VPS36, Vacuolar protein sorting-associated protein 36, Arabidopsis thaliana [Q9FF81]

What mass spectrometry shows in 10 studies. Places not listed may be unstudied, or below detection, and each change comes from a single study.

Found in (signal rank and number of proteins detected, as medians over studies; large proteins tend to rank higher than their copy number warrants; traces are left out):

root; no. 2300 of 7600 (3 studies, 1900 to 3800)
seedling; no. 3900 of 6100 (3 studies, 2900 to 3900)
seed; no. 4700 of 7800 (1 study)

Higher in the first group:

pNHP1 line vs wild type, in leaves of 28-day-old Arabidopsis thaliana plants: 2.2-fold (n=3)
pNHP2 line vs wild type, in leaves of 28-day-old Arabidopsis thaliana plants: 1.9-fold (n=3)
nitrogen starvation vs control with nitrogen, in Arabidopsis thaliana Col-0 plants: 1.6-fold (n=4)

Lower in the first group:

light-grown vs dark-grown, in Arabidopsis thaliana cell suspension cultures: quantified only in dark (n=4)